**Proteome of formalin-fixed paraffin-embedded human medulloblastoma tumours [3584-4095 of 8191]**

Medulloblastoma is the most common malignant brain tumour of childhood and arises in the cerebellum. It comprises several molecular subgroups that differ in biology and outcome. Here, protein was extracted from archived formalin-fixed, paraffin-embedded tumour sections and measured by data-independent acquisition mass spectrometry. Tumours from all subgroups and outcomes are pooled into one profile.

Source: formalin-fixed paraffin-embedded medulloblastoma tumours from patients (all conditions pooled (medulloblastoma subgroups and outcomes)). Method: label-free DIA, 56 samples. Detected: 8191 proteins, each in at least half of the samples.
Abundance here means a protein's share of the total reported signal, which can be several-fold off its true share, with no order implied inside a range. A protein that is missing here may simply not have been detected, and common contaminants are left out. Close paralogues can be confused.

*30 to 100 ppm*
• Mitochondrial potassium channel ATP-binding subunit (ABCB8)
• Short-chain specific acyl-CoA dehydrogenase, mitochondrial (ACADS)
• Long-chain-fatty-acid--CoA ligase 6 (ACSL6)
• Acetyl-coenzyme A synthetase, cytoplasmic (ACSS2)
• Adhesion G-protein coupled receptor G1 (ADGRG1)
• Adhesion G protein-coupled receptor L1 (ADGRL1)
• Adhesion G protein-coupled receptor L3 (ADGRL3)
• Adipose-secreted signaling protein (ADISSP)
• AF4/FMR2 family member 4 (AFF4)
• ATPase family gene 2 protein homolog A (AFG2A)
• 1-acyl-sn-glycerol-3-phosphate acyltransferase epsilon (AGPAT5)
• Adenosylhomocysteinase 3 (AHCYL2)
• Aldo-keto reductase family 1 member C2 (AKR1C2)
• RAC-beta serine/threonine-protein kinase (AKT2)
• RAC-gamma serine/threonine-protein kinase (AKT3)
• GDP-Man:Man(3)GlcNAc(2)-PP-Dol alpha-1,2-mannosyltransferase (ALG11)
• Dol-P-Man:Man(7)GlcNAc(2)-PP-Dol alpha-1,6-mannosyltransferase (ALG12)
• Alpha-1,3/1,6-mannosyltransferase ALG2 (ALG2)
• Centrosome-associated protein ALMS1 (ALMS1)
• N-acetylglucosamine-6-phosphate deacetylase (AMDHD2)
• E3 ubiquitin-protein ligase AMFR (AMFR)
• Anaphase-promoting complex subunit 1 (ANAPC1)
• Ankyrin repeat and LEM domain-containing protein 2 (ANKLE2)
• Serine/threonine-protein phosphatase 6 regulatory ankyrin repeat subunit A (ANKRD28)
• Ankyrin repeat and SAM domain-containing protein 1A (ANKS1A)
• Anoctamin-6 (ANO6)
• Aminopeptidase N (ANPEP)
• Annexin A3 (ANXA3)
• Amyloid beta precursor protein binding family B member 1 (APBB1)
• Methylthioribulose-1-phosphate dehydratase (APIP)
• Cotranscriptional regulator ARB2A (ARB2A)
• Rho GTPase-activating protein 12 (ARHGAP12)
• Rho GTPase-activating protein 21 (ARHGAP21)
• Rho GTPase-activating protein 5 (ARHGAP5)
• Rho guanine nucleotide exchange factor 11 (ARHGEF11)
• Armadillo repeat-containing X-linked protein 2 (ARMCX2)
• Arpin (ARPIN)
• Beta-arrestin-2 (ARRB2)
• Arf-GAP with SH3 domain, ANK repeat and PH domain-containing protein 1 (ASAP1)
• Activating signal cointegrator 1 complex subunit 3 (ASCC3)
• Astrotactin-2 (ASTN2)
• Atrophin-1 (ATN1)
• Sarcoplasmic/endoplasmic reticulum calcium ATPase 3 (ATP2A3)
• ATP synthase mitochondrial F1 complex assembly factor 1 (ATPAF1)
• Autism susceptibility gene 2 protein (AUTS2)
• Beta-2-microglobulin (B2M)
• Basal cell adhesion molecule (BCAM)
• Breast cancer anti-estrogen resistance protein 1 (BCAR1)
• BRCA2 and CDKN1A-interacting protein (BCCIP)
• B-cell CLL/lymphoma 7 protein family member C (BCL7C)
• Baculoviral IAP repeat-containing protein 2 (BIRC2)
• Biorientation of chromosomes in cell division protein 1-like 1 (BOD1L1)
• BolA-like protein 1 (BOLA1)
• BLOC-1-related complex subunit 5 (BORCS5)
• BLOC-1-related complex subunit 6 (BORCS6)
• Lys-63-specific deubiquitinase BRCC36 (BRCC3)
• Bromodomain-containing protein 8 (BRD8)
• Ribosome biogenesis protein BRX1 homolog (BRIX1)
• Breast cancer metastasis-suppressor 1-like protein (BRMS1L)
• Serine/threonine-protein kinase BRSK1 (BRSK1)
• Seipin (BSCL2)
• ADP-ribosyl cyclase/cyclic ADP-ribose hydrolase 2 (BST1)
• BTB/POZ domain-containing protein 17 (BTBD17)
• Uncharacterized protein C11orf98 (C11orf98)
• Calcyclin-binding protein (CACYBP)
• Calcium/calmodulin-dependent protein kinase type IV (CAMK4)
• Calmodulin-regulated spectrin-associated protein 2 (CAMSAP2)
• Calpain-5 (CAPN5)
• E3 ubiquitin-protein ligase CBL (CBL)
• 3-oxoacyl-[acyl-carrier-protein] reductase (CBR4)
• E3 SUMO-protein ligase CBX4 (CBX4)
• Coiled-coil domain-containing protein 137 (CCDC137)
• Mitochondrial potassium channel (CCDC51)
• Coiled-coil domain-containing protein 6 (CCDC6)
• Protein Daple (CCDC88C)
• Coiled-coil domain-containing protein 92 (CCDC92)
• Monocyte differentiation antigen CD14 (CD14)
• CD276 antigen (CD276)
• Cyclin-dependent kinase 4 (CDK4)
• Cyclin-dependent kinase 7 (CDK7)
• Centrosomal protein of 135 kDa (CEP135)
• Ceramide kinase (CERK)
• Ceramide transfer protein (CERT1)
• Cilia- and flagella-associated protein 410 (CFAP410)
• Cilia- and flagella-associated protein 99 (CFAP99)
• Complement factor I (CFI)
• MICOS complex subunit MIC25 (CHCHD6)
• Chromodomain-helicase-DNA-binding protein 1-like (CHD1L)
• Chromodomain-helicase-DNA-binding protein 7 (CHD7)
• Choline dehydrogenase, mitochondrial (CHDH)
• Charged multivesicular body protein 2b (CHMP2B)
• Charged multivesicular body protein 6 (CHMP6)
• Charged multivesicular body protein 7 (CHMP7)
• Cytosolic iron-sulfur assembly component 3 (CIAO3)
• C-type lectin domain family 11 member A (CLEC11A)
• CAP-Gly domain-containing linker protein 1 (CLIP1)
• Mitochondrial disaggregase (CLPB)
• Clavesin-1 (CLVS1)
• CCR4-NOT transcription complex subunit 10 (CNOT10)
• CCR4-NOT transcription complex subunit 6-like (CNOT6L)
• CCR4-NOT transcription complex subunit 7 (CNOT7)
• Conserved oligomeric Golgi complex subunit 7 (COG7)
• Collagen alpha-1(XVI) chain (COL16A1)
• Collagen alpha-1(V) chain (COL5A1)
• COMM domain-containing protein 5 (COMMD5)
• Cytochrome c oxidase subunit 7A2-like, mitochondrial (COX7A2L)
• Cytoplasmic polyadenylation element-binding protein 4 (CPEB4)
• Serine/threonine-protein phosphatase CPPED1 (CPPED1)
• Probable carboxypeptidase X1 (CPXM1)
• Cellular retinoic acid-binding protein 1 (CRABP1)
• CTD small phosphatase-like protein 2 (CTDSPL2)
• Copper homeostasis protein cutC homolog (CUTC)
• CYFIP-related Rac1 interactor A (CYRIA)
• D-2-hydroxyglutarate dehydrogenase, mitochondrial (D2HGDH)
• DDB1- and CUL4-associated factor 5 (DCAF5)
• Deoxycytidine kinase (DCK)
• ATP-dependent RNA helicase DDX24 (DDX24)
• ATP-dependent DNA helicase DDX31 (DDX31)
• Probable ATP-dependent RNA helicase DDX47 (DDX47)
• Probable ATP-dependent RNA helicase DDX49 (DDX49)
• Probable ATP-dependent RNA helicase DDX52 (DDX52)
• Probable ATP-dependent RNA helicase DDX56 (DDX56)
• Diacylglycerol kinase beta (DGKB)
• ATP-dependent RNA helicase DHX29 (DHX29)
• Probable ATP-dependent RNA helicase DHX37 (DHX37)
• Putative ATP-dependent RNA helicase DHX57 (DHX57)
• Disks large-associated protein 4 (DLGAP4)
• Auxilin (DNAJC6)
• Dedicator of cytokinesis protein 9 (DOCK9)
• Kinetochore-associated protein DSN1 homolog (DSN1)
• Cytoplasmic dynein 2 heavy chain 1 (DYNC2H1)
• Dual specificity tyrosine-phosphorylation-regulated kinase 1A (DYRK1A)
• Eukaryotic translation elongation factor 1 epsilon-1 (EEF1E1)
• Elastin (ELN)
• ER membrane protein complex subunit 2 (EMC2)
• Echinoderm microtubule-associated protein-like 2 (EML2)
• Echinoderm microtubule-associated protein-like 3 (EML3)
• BRCA2-interacting transcriptional repressor EMSY (EMSY)
• Alpha-endosulfine (ENSA)
• Histone acetyltransferase p300 (EP300)
• Band 4.1-like protein 5 (EPB41L5)
• Erlin-1 (ERLIN1)
• Erlin-2 (ERLIN2)
• Exosome complex component RRP43 (EXOSC8)
• Protein NOXP20 (FAM114A1)
• Protein FAM98A (FAM98A)
• F-box only protein 3 (FBXO3)
• F-box only protein 38 (FBXO38)
• L-fucose kinase (FCSK)
• Fibroblast growth factor 2 (FGF2)
• Bis(5'-adenosyl)-triphosphatase (FHIT)
• Formin-binding protein 1 (FNBP1)
• FAD-dependent oxidoreductase domain-containing protein 1 (FOXRED1)
• Frizzled-7 (FZD7)
• Gamma-aminobutyric acid receptor-associated protein-like 2 (GABARAPL2)
• Galactocerebrosidase (GALC)
• Glutamyl-tRNA(Gln) amidotransferase subunit B, mitochondrial (GATB)
• Golgi to ER traffic protein 4 homolog (GET4)
• ADP-ribosylation factor-binding protein GGA1 (GGA1)
• Gamma-glutamylcyclotransferase (GGCT)
• mRNA export factor GLE1 (GLE1)
• Glucocorticoid modulatory element-binding protein 1 (GMEB1)
• GMP reductase 2 (GMPR2)
• Guanine nucleotide-binding protein subunit beta-like protein 1 (GNB1L)
• Guanine nucleotide-binding protein G(I)/G(S)/G(O) subunit gamma-12 (GNG12)
• Golgin subfamily A member 3 (GOLGA3)
• Golgin subfamily B member 1 (GOLGB1)
• Protein GOLM2 (GOLM2)
• Golgi reassembly-stacking protein 2 (GORASP2)
• Golgi SNAP receptor complex member 2 (GOSR2)
• Platelet glycoprotein Ib beta chain (GP1BB)
• GPALPP motifs-containing protein 1 (GPALPP1)
• G patch domain-containing protein 11 (GPATCH11)
• Glycerol-3-phosphate dehydrogenase 1-like protein (GPD1L)
• G-patch domain and KOW motifs-containing protein (GPKOW)
• Neuronal membrane glycoprotein M6-b (GPM6B)
• Glutathione peroxidase 7 (GPX7)
• Metabotropic glutamate receptor 2 (GRM2)
• Eukaryotic peptide chain release factor GTP-binding subunit ERF3B (GSPT2)
• Maleylacetoacetate isomerase (GSTZ1)
• General transcription factor IIE subunit 1 (GTF2E1)
• E3 ubiquitin-protein ligase HACE1 (HACE1)
• Histidine--tRNA ligase, mitochondrial (HARS2)
• HAUS augmin-like complex subunit 4 (HAUS4)
• HAUS augmin-like complex subunit 5 (HAUS5)
• HBS1-like protein (HBS1L)
• Hepatoma-derived growth factor-related protein 2 (HDGFL2)
• Probable E3 ubiquitin-protein ligase HERC1 (HERC1)
• Homeobox-containing protein 1 (HMBOX1)
• Hydroxymethylglutaryl-CoA synthase, cytoplasmic (HMGCS1)
• Homer protein homolog 3 (HOMER3)
• Hydroxysteroid dehydrogenase-like protein 2 (HSDL2)
• Heat shock 70 kDa protein 14 (HSPA14)
• Alpha-L-iduronidase (IDUA)
• Insulin-like growth factor 2 mRNA-binding protein 3 (IGF2BP3)
• Cation-independent mannose-6-phosphate receptor (IGF2R)
• Insulin-like growth factor-binding protein 7 (IGFBP7)
• Immunoglobulin kappa variable 1-17 (IGKV1-17)
• Immunoglobulin lambda variable 1-51 (IGLV1-51)
• Immunoglobulin lambda variable 8-61 (IGLV8-61)
• Inhibitor of nuclear factor kappa-B kinase-interacting protein (IKBIP)
• U3 small nucleolar ribonucleoprotein protein IMP4 (IMP4)
• Inositol polyphosphate 1-phosphatase (INPP1)
• IQ motif and SEC7 domain-containing protein 1 (IQSEC1)
• Immunoglobulin superfamily containing leucine-rich repeat protein (ISLR)
• Pre-mRNA-splicing factor ISY1 homolog (ISY1)
• E3 ubiquitin-protein ligase Itchy homolog (ITCH)
• Integrin alpha-7 (ITGA7)
• Inositol 1,4,5-trisphosphate-gated calcium channel ITPR3 (ITPR3)
• Junction-mediating and -regulatory protein (JMY)
• Katanin p60 ATPase-containing subunit A-like 1 (KATNAL1)
• Kelch repeat and BTB domain-containing protein 6 (KBTBD6)
• 3-ketodihydrosphingosine reductase (KDSR)
• Kinesin-like protein KIF21A (KIF21A)
• Kinesin heavy chain isoform 5A (KIF5A)
• Krueppel-like factor 12 (KLF12)
• Kelch-like protein 22 (KLHL22)
• Kelch-like protein 42 (KLHL42)
• Importin subunit alpha-7 (KPNA6)
• L-2-hydroxyglutarate dehydrogenase, mitochondrial (L2HGDH)
• Laminin subunit alpha-1 (LAMA1)
• Ragulator complex protein LAMTOR2 (LAMTOR2)
• RNA polymerase-associated protein LEO1 (LEO1)
• LIM and calponin homology domains-containing protein 1 (LIMCH1)
• LIX1-like protein (LIX1L)
• Leucyl-cystinyl aminopeptidase (LNPEP)
• Leucine-rich repeat and calponin homology domain-containing protein 1 (LRCH1)
• Volume-regulated anion channel subunit LRRC8A (LRRC8A)
• Latent-transforming growth factor beta-binding protein 4 (LTBP4)
• Complex III assembly factor LYRM7 (LYRM7)
• MAP kinase-activating death domain protein (MADD)
• Melanoma-associated antigen D1 (MAGED1)
• Dual specificity mitogen-activated protein kinase kinase 7 (MAP2K7)
• Mitogen-activated protein kinase kinase kinase kinase 5 (MAP4K5)
• Mitogen-activated protein kinase 14 (MAPK14)
• Mitogen-activated protein kinase 7 (MAPK7)
• Mitogen-activated protein kinase 9 (MAPK9)
• Microtubule-associated protein RP/EB family member 2 (MAPRE2)
• Microtubule-associated serine/threonine-protein kinase 1 (MAST1)
• Protein max (MAX)
• Methyl-CpG-binding domain protein 1 (MBD1)
• Membrane-bound acylglycerophosphatidylinositol O-acyltransferase MBOAT7 (MBOAT7)
• MBT domain-containing protein 1 (MBTD1)
• Cell surface glycoprotein MUC18 (MCAM)
• Colorectal mutant cancer protein (MCC)
• Mediator of RNA polymerase II transcription subunit 12 (MED12)
• Mesoderm-specific transcript homolog protein (MEST)
• N(6)-adenosine-methyltransferase non-catalytic subunit METTL14 (METTL14)
• Mitofusin-1 (MFN1)
• E3 ubiquitin-protein ligase Midline-1 (MID1)
• Protein ENL (MLLT1)
• Methylmalonic aciduria type A protein, mitochondrial (MMAA)
• Multiple myeloma tumor-associated protein 2 (MMTAG2)
• MOB kinase activator 3A (MOB3A)
• Molybdopterin synthase sulfur carrier subunit (MOCS2)
• MORC family CW-type zinc finger protein 3 (MORC3)
• Helicase MOV-10 (MOV10)
• Multiple PDZ domain protein (MPDZ)
• M-phase-specific PLK1-interacting protein (MPLKIP)
• Methylthioribose-1-phosphate isomerase (MRI1)
• Large ribosomal subunit protein bL21m (MRPL21)
• Large ribosomal subunit protein mL53 (MRPL53)
• Large ribosomal subunit protein mL65 (MRPS30)
• Small ribosomal subunit protein mS33 (MRPS33)
• Small ribosomal subunit protein uS5m (MRPS5)
• Small ribosomal subunit protein bS6m (MRPS6)
• Small ribosomal subunit protein uS7m (MRPS7)
• Small ribosomal subunit protein uS9m (MRPS9)
• E3 ubiquitin-protein ligase MSL2 (MSL2)
• Protein misato homolog 1 (MSTO1)
• Translation initiation factor IF-2, mitochondrial (MTIF2)
• Phosphatidylinositol-3,5-bisphosphate 3-phosphatase MTMR3 (MTMR3)
• Myotubularin-related protein 9 (MTMR9)
• Protein MTSS 1 (MTSS1)
• Protein MTSS 2 (MTSS2)
• Multivesicular body subunit 12B (MVB12B)
• Mevalonate kinase (MVK)
• Myeloid-associated differentiation marker (MYADM)
• Myeloid-derived growth factor (MYDGF)
• Myosin light chain kinase, smooth muscle (MYLK)
• Unconventional myosin-IXb (MYO9B)
• NGFI-A-binding protein 2 (NAB2)
• Glutamine-dependent NAD(+) synthetase (NADSYN1)
• Neuron navigator 1 (NAV1)
• Condensin complex subunit 3 (NCAPG)
• SH2/SH3 adapter protein NCK1 (NCK1)
• NCK-interacting protein with SH3 domain (NCKIPSD)
• Nucleoporin NDC1 (NDC1)
• NADH dehydrogenase [ubiquinone] iron-sulfur protein 5 (NDUFS5)
• NADH dehydrogenase [ubiquinone] iron-sulfur protein 8, mitochondrial (NDUFS8)
• Nectin-1 (NECTIN1)
• Nectin-2 (NECTIN2)
• Neuronal growth regulator 1 (NEGR1)
• Neuroligin-3 (NLGN3)
• RNA-binding protein NOB1 (NOB1)
• Nucleolar complex protein 4 homolog (NOC4L)
• U3 small nucleolar RNA-associated protein NOL7 (NOL7)
• Nitric oxide synthase-interacting protein (NOSIP)
• Nuclear receptor 2C2-associated protein (NR2C2AP)
• Nuclear exosome regulator NRDE2 (NRDE2)
• Neuropilin-1 (NRP1)
• Histone-lysine N-methyltransferase NSD2 (NSD2)
• Non-structural maintenance of chromosomes element 3 homolog (NSMCE3)
• Non-structural maintenance of chromosomes element 4 homolog A (NSMCE4A)
• 7-methylguanosine phosphate-specific 5'-nucleotidase (NT5C3B)
• Endonuclease III-like protein 1 (NTHL1)
• Neurotrimin (NTM)
• NEDD8 ultimate buster 1 (NUB1)
• Olfactomedin-like protein 1 (OLFML1)
• Oxysterol-binding protein-related protein 1 (OSBPL1A)
• Oxysterol-binding protein-related protein 9 (OSBPL9)
• OTU domain-containing protein 4 (OTUD4)
• Prolyl 4-hydroxylase subunit alpha-1 (P4HA1)
• Serine/threonine-protein kinase PAK 1 (PAK1)
• Partitioning defective 3 homolog (PARD3)
• Poly [ADP-ribose] polymerase 2 (PARP2)
• Pericentrin (PCNT)
• Calmodulin regulator protein PCP4 (PCP4)
• Phosducin-like protein 3 (PDCL3)
• Protein disulfide-isomerase A5 (PDIA5)
• [Pyruvate dehydrogenase (acetyl-transferring)] kinase isozyme 3, mitochondrial (PDK3)
• PDZ domain-containing protein 11 (PDZD11)
• CDP-diacylglycerol--glycerol-3-phosphate 3-phosphatidyltransferase, mitochondrial (PGS1)
• GPI-anchor transamidase (PIGK)
• GPI-anchor transamidase component PIGT (PIGT)
• Pirin (PIR)
• Membrane-associated phosphatidylinositol transfer protein 1 (PITPNM1)
• Plexin domain-containing protein 2 (PLXDC2)
• Plexin-B1 (PLXNB1)
• Plexin-C1 (PLXNC1)
• RNA-binding protein PNO1 (PNO1)
• Protein O-glucosyltransferase 1 (POGLUT1)
• Protein O-glucosyltransferase 3 (POGLUT3)
• DNA-directed RNA polymerase III subunit RPC6 (POLR3F)
• Serum paraoxonase/arylesterase 1 (PON1)
• Liprin-alpha-1 (PPFIA1)
• Peptidyl-prolyl cis-trans isomerase F, mitochondrial (PPIF)
• RING-type E3 ubiquitin-protein ligase PPIL2 (PPIL2)
• Peripherin (PRPH)
• Proteasome assembly chaperone 2 (PSMG2)
• Pseudouridylate synthase 1 homolog (PUS1)
• Periodic tryptophan protein 2 homolog (PWP2)
• Sulfhydryl oxidase 1 (QSOX1)
• Ras-related protein Rab-30 (RAB30)
• Ras-related protein Rab-33B (RAB33B)
• Ras-related protein Rab-5B (RAB5B)
• Rab9 effector protein with kelch motifs (RABEPK)
• Rab GTPase-activating protein 1-like (RABGAP1L)
• Rab5 GDP/GTP exchange factor (RABGEF1)
• Ras-related protein Rap-2a (RAP2A)
• Rap guanine nucleotide exchange factor 1 (RAPGEF1)
• Ras GTPase-activating protein nGAP (RASAL2)
• Retinoblastoma-binding protein 5 (RBBP5)
• Ribokinase (RBKS)
• RNA-binding protein 27 (RBM27)
• RNA-binding protein 33 (RBM33)
• RNA-binding protein 5 (RBM5)
• Rabenosyn-5 (RBSN)
• RNA 3'-terminal phosphate cyclase-like protein (RCL1)
• Reticulocalbin-3 (RCN3)
• Replication factor C subunit 3 (RFC3)
• Man(5)GlcNAc(2)-PP-dolichol translocation protein RFT1 (RFT1)
• Regulator of G-protein signaling 19 (RGS19)
• Rho-related GTP-binding protein RhoG (RHOG)
• Required for meiotic nuclear division protein 1 homolog (RMND1)
• E3 ubiquitin-protein ligase RING2 (RNF2)
• E3 ubiquitin-protein ligase RNF213 (RNF213)
• E3 ubiquitin-protein ligase RNF31 (RNF31)
• Rho-associated protein kinase 1 (ROCK1)
• RNA polymerase II-associated protein 1 (RPAP1)
• Ribosomal protein S6 kinase beta-1 (RPS6KB1)
• Ras-related GTP-binding protein C (RRAGC)
• Ribonucleoside-diphosphate reductase subunit M2 (RRM2)
• Ribonucleoside-diphosphate reductase subunit M2 B (RRM2B)
• Ribosomal RNA processing protein 1 homolog A (RRP1)
• RRP15-like protein (RRP15)
• Retinoic acid receptor RXR-beta (RXRB)
• Protein SAAL1 (SAAL1)
• Histone deacetylase complex subunit SAP30L (SAP30L)
• Small COPII coat GTPase SAR1B (SAR1B)
• Protein strawberry notch homolog 1 (SBNO1)
• Splicing factor, arginine/serine-rich 19 (SCAF1)
• Sec1 family domain-containing protein 2 (SCFD2)
• Secernin-3 (SCRN3)
• Stromal cell-derived factor 2 (SDF2)
• Protein SEC13 homolog (SEC13)
• Protein transport protein Sec61 subunit alpha isoform 1 (SEC61A1)
• Translocation protein SEC62 (SEC62)
• Septin-4 (SEPTIN4)
• Corticosteroid-binding globulin (SERPINA6)
• SAGA-associated factor 29 (SGF29)
• Small glutamine-rich tetratricopeptide repeat-containing protein beta (SGTB)
• Shootin-1 (SHTN1)
• Serine/threonine-protein kinase SIK3 (SIK3)
• Histone RNA hairpin-binding protein (SLBP)
• Zinc transporter 7 (SLC30A7)
• Proton-coupled zinc antiporter SLC30A9, mitochondrial (SLC30A9)
• SWI/SNF-related matrix-associated actin-dependent regulator of chromatin subfamily D member 2 (SMARCD2)
• Serine/threonine-protein kinase SMG1 (SMG1)
• Nonsense-mediated mRNA decay factor SMG9 (SMG9)
• Survival motor neuron protein (SMN1)
• Small nuclear ribonucleoprotein F (SNRPF)
• Beta-1-syntrophin (SNTB1)
• Sorting nexin-29 (SNX29)
• Sorting nexin-30 (SNX30)
• Spartin (SPART)
• Protein spire homolog 1 (SPIRE1)
• Sepiapterin reductase (SPR)
• SPRY domain-containing protein 4 (SPRYD4)
• Signal recognition particle receptor subunit alpha (SRPRA)
• Protein SSXT (SS18)
• Protein phosphatase Slingshot homolog 3 (SSH3)
• Stabilin-1 (STAB1)
• Signal transducing adapter molecule 1 (STAM)
• START domain-containing protein 10 (STARD10)
• StAR-related lipid transfer protein 7, mitochondrial (STARD7)
• Signal transducer and activator of transcription 5A (STAT5A)
• Metalloreductase STEAP3 (STEAP3)
• STE20/SPS1-related proline-alanine-rich protein kinase (STK39)
• Syntaxin-4 (STX4)
• Syntaxin-5 (STX5)
• Sulfotransferase 1A1 (SULT1A1)
• STAGA complex 65 subunit gamma (SUPT7L)
• Switch-associated protein 70 (SWAP70)
• TAF6-like RNA polymerase II p300/CBP-associated factor-associated factor 65 kDa subunit 6L (TAF6L)
• Protein TANC1 (TANC1)
• Serine/threonine-protein kinase TAO1 (TAOK1)
• Antigen peptide transporter 1 (TAP1)
• TBC1 domain family member 13 (TBC1D13)
• Tubulin-specific chaperone cofactor E-like protein (TBCEL)
• Transcription factor 20 (TCF20)
• Telomere length regulation protein TEL2 homolog (TELO2)
• Teneurin-4 (TENM4)
• Transforming growth factor beta-1-induced transcript 1 protein (TGFB1I1)
• Thrombospondin-4 (THBS4)
• Probable tRNA(His) guanylyltransferase (THG1L)
• THO complex subunit 5 (THOC5)
• Thrombospondin type-1 domain-containing protein 7A (THSD7A)
• Mitochondrial import inner membrane translocase subunit TIM50 (TIMM50)
• Mitochondrial import inner membrane translocase subunit Tim9 (TIMM9)
• Complex I assembly factor TIMMDC1, mitochondrial (TIMMDC1)
• Transducin-like enhancer protein 3 (TLE3)
• Transmembrane 9 superfamily member 3 (TM9SF3)
• Translation machinery-associated protein 16 (TMA16)
• Tropomodulin-1 (TMOD1)
• Tensin-2 (TNS2)
• Target of EGR1 protein 1 (TOE1)
• TOM1-like protein 2 (TOM1L2)
• Torsin-1A (TOR1A)
• Trafficking protein particle complex subunit 13 (TRAPPC13)
• Hamartin (TSC1)
• Elongation factor Ts, mitochondrial (TSFM)
• Tetraspanin-9 (TSPAN9)
• Testis-specific Y-encoded-like protein 4 (TSPYL4)
• Tetratricopeptide repeat protein 1 (TTC1)
• Tetratricopeptide repeat protein 28 (TTC28)
• Tetratricopeptide repeat protein 4 (TTC4)
• Tetratricopeptide repeat protein 7B (TTC7B)
• Twinfilin-2 (TWF2)
• Thioredoxin reductase 2, mitochondrial (TXNRD2)
• Ubiquitin conjugation factor E4 B (UBE4B)
• Putative E3 ubiquitin-protein ligase UBR7 (UBR7)
• E3 ubiquitin-protein ligase UHRF2 (UHRF2)
• Protein unc-119 homolog B (UNC119B)
• Homeobox protein unc-4 homolog (UNCX)
• Uracil-DNA glycosylase (UNG)
• Regulator of nonsense transcripts 3B (UPF3B)
• Ubiquitin carboxyl-terminal hydrolase 4 (USP4)
• Utrophin (UTRN)
• Vesicle-associated membrane protein 7 (VAMP7)
• Vang-like protein 2 (VANGL2)
• Spermatogenesis-defective protein 39 homolog (VIPAS39)
• Vitamin K epoxide reductase complex subunit 1-like protein 1 (VKORC1L1)
• Vacuolar ATPase assembly protein VMA12 (VMA12)
• Vacuolar protein sorting-associated protein 26C (VPS26C)
• Vacuolar protein sorting-associated protein 72 homolog (VPS72)
• Serine/threonine-protein kinase VRK3 (VRK3)
• von Willebrand factor A domain-containing protein 5A (VWA5A)
• WD repeat and FYVE domain-containing protein 1 (WDFY1)
• WD repeat and FYVE domain-containing protein 3 (WDFY3)
• WD repeat-containing protein 26 (WDR26)
• WD repeat-containing protein 36 (WDR36)
• Protein YIPF4 (YIPF4)
• YTH domain-containing family protein 2 (YTHDF2)
• Transcription factor YY2 (YY2)
• Zinc finger CCCH domain-containing protein 7B (ZC3H7B)
• Zinc finger E-box-binding homeobox 2 (ZEB2)
• Zinc fingers and homeoboxes protein 2 (ZHX2)
• Zinc finger protein ZIC 1 (ZIC1)
• Zinc finger protein ZIC 4 (ZIC4)
• Zinc finger protein 148 (ZNF148)
• Zinc finger protein 318 (ZNF318)
• Zinc finger protein 629 (ZNF629)

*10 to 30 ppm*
• Protein AAR2 homolog (AAR2)
• Beta-centractin (ACTR1B)
• 1-acyl-sn-glycerol-3-phosphate acyltransferase delta (AGPAT4)
• Amyloid beta precursor like protein 1 (APLP1)
• Conserved oligomeric Golgi complex subunit 2 (COG2)
• Coilin (COIL)
• Dehydrogenase/reductase SDR family member 11 (DHRS11)
• Golgi SNAP receptor complex member 1 (GOSR1)
• [F-actin]-monooxygenase MICAL3 (MICAL3)
• Condensin complex subunit 2 (NCAPH)
• Merlin (NF2)
• Peroxisomal membrane protein PEX14 (PEX14)
• PHD and RING finger domain-containing protein 1 (PHRF1)
• Pleckstrin homology domain-containing family F member 2 (PLEKHF2)
• DNA polymerase subunit gamma-2 (POLG2)
• Prostacyclin synthase (PTGIS)
• Rho family-interacting cell polarization regulator 1 (RIPOR1)
• Spastin (SPAST)
• Synaptotagmin-1 (SYT1)